**tenA – Aminopyrimidine aminohydrolase in Acinetobacter baumannii [V5VAH9]**

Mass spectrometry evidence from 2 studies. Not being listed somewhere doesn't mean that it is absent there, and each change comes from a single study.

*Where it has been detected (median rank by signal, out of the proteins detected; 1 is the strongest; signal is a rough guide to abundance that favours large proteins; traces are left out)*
cultured cells	rank 1100 of 1800 (1 study)

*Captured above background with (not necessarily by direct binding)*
1x MIC photoaffinity probe with UV vs DMSO control without probe — Acinetobacter baumannii ATCC 17978 cultures, streptavidin pull-downs after photoaffinity labelling — 9.2-fold (n=4)
1x MIC photoaffinity probe with UV vs the same probe without UV — Acinetobacter baumannii ATCC 17978 cultures, streptavidin pull-downs after photoaffinity labelling — 9.5-fold (n=4)